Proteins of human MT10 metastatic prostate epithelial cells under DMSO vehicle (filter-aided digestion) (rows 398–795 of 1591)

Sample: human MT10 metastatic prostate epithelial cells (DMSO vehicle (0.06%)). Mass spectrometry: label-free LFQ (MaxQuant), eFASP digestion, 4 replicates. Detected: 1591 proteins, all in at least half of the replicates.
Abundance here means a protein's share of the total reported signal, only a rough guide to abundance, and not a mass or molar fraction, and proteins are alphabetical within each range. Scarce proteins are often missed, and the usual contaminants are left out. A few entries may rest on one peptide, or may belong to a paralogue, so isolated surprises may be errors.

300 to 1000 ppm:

AGR2
ANXA7
ARPC4
BASP1
CAPZA1
CBR1
CD44
CDC37
CDV3
CHMP4B
COX5A
CS
CTSD
DARS1
DDX3X
DPYSL2
DYNC1H1
EFHD2
EIF1
EIF2S2
EIF4B
EIF6
ERP44
FBL
GCN1
GLRX3
GLS
GMPS
H1-10
HDGF
HIC2
HLA-A
HMBS
HMGN2
HNRNPH3
IPO7
JUP
KARS1
KHDRBS1
KTN1
LAMP1
LRPPRC
MAGOH
MAP4
MCAM
MCM2
MRPL12
OCIAD2
PAFAH1B3
PAK2
PGRMC1
PLIN3
PPP1CA
PRDX2
PSMA4
PSMB1
PSMC1
PSMC2
PSMC3
PSMD5
PSME3
PTGR1
PYGB
RAB5C
RANBP1
RARS1
RNH1
RPL34
RPL38
RPN2
RPS24
RPS27
SETX
SNRPD3
SNU13
SOD1
SRSF6
SSB
STAU1
TACSTD2
TBCA
TMPO
TMSB10
TRAP1
TXNDC12
U2AF2

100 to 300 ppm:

ACAT1
ACP1
ACSL3
ACTB
ACTR1A
ACTR3
ADK
AHNAK2
AHSA1
AIMP1
AK1
AK2
AK4
AKR1A1
AKR1C2
ALDH3A1
ALDOC
ANP32E
ANXA3
ANXA4
AP2B1
APMAP
ARCN1
ARHGDIB
ARL8B
ARPC2
ASPH
ATP5PO
B2M
BAG3
BCCIP
BLVRB
BOLA2
BSG
BTF3
BTF3L4
BZW2
CA2
CAD
CALU
CAPN2
CAPNS1
CAPRIN1
CAPZB
CAST
CAVIN1
CBL
CCDC47
CD9
CDK1
CDKN2A
CLTA
CNDP2
CNN2
CNPY2
COPA
COPB2
COPZ1
CORO1C
COX4I1
CSNK2A1
CSNK2B
CTNND1
CYB5B
CYCS
DCTN2
DDOST
DDX1
DDX17
DDX21
DEK
DHCR24
DHCR7
DHX15
DIPK1A
DLST
DNAJA1
DNAJA2
DNAJB1
DNAJB11
DNAJC9
DPP3
DSTN
DYNLRB1
ECHS1
EDF1
EEF1A2
EFTUD2
EGFR
EHD1
EHD4
EIF3D
EIF3E
EIF3F
EIF3J
EIF3K
EIF3M
EIF4A3
EIF4H
EIF5
ELAVL1
ELOB
ELOC
EPRS1
ERH
ESYT1
ETF1
ETFA
ETFB
EWSR1
FARSB
FEN1
FH
FKBP10
FTH1
GCLM
GDI2
GFPT1
GLUD1
GNAI3
GNB2
GRPEL1
GSS
H1-2
HADHA
HARS1
HINT1
HM13
HNRNPDL
HNRNPR
HUWE1
IDH2
IDH3A
IGF2BP3
INA
IPO4
IPO9
ITGA2
ITGB1
ITGB4
JPT2
KPNA2
KPNA4
LAD1
LASP1
LIMA1
LMNB1
LMNB2
LRRC47
LYPLA1
MANF
MARCKS
MAT2A
MCM3
MCM4
MCM7
MGST1
MIF
MT-CO2
MTAP
MTDH
MTPN
MYBBP1A
MYDGF
MYO1B
MYO7B
NANS
NAP1L4
NARS1
NASP
NAXE
NDUFA4
NEDD8
NIT2
NOP56
NPC2
NSDHL
NSFL1C
NSUN2
NUDC
NUDT21
NUMA1
NUTF2
OCIAD1
OLA1
OTUB1
PCMT1
PDCD6IP
PFDN5
PFDN6
PFKP
PICALM
PKP3
PLPBP
POFUT1
PPIF
PPM1G
PPME1
PRDX4
PRMT5
PRPF19
PRPS1
PSMA2
PSMA3
PSMB2
PSMB3
PSMB4
PSMB5
PSMC4
PSMC5
PSMD1
PSMD13
PSMD14
PSMD4
PSMD7
PSMF1
PSPC1
PSPH
QARS1
RAB11B
RAB1B
RAB2A
RANGAP1
RAP1B
RBBP7
RBM14
RBM39
RBM8A
RCN1
RFC4
RPL37A
RPN1
RPRD1B
RPS23
RRBP1
RSL1D1
RTCB
RTRAF
RUVBL2
S100A16
SAFB
SARNP
SEC61B
SEC61G
SEPTIN2
SEPTIN7
SF3A1
SF3B1
SF3B3
SFXN1
SLC1A5
SLC25A24
SLC25A3
SLC25A6
SLIRP
SNCA
SND1
SNRNP70
SNRPA1
SNRPD1
SNRPG
SORD
SPCS3
SPR
SPTBN1
SQSTM1
SRI
SRP14
SRP9
SRPRB
SRRM2
SRSF9
SSR1
SSR4
SSRP1
STOM
STOML2
STRAP
TARDBP
TCOF1
TFAM
TFG
TLN1
TMED10
TMED5
TMED9
TMEM43
TMX1
TNPO1
TOP1
TPD52
TPM4
TTN
TXNDC17
TXNDC5
U2AF1
UBE2D3
UBE2I
UBE2K
UBE2L3
UBE2V1
UBE4A
UFM1
UQCRC2
USP14
VAPA
VAPB
VAT1
VDAC3
YAP1
YARS1
YWHAH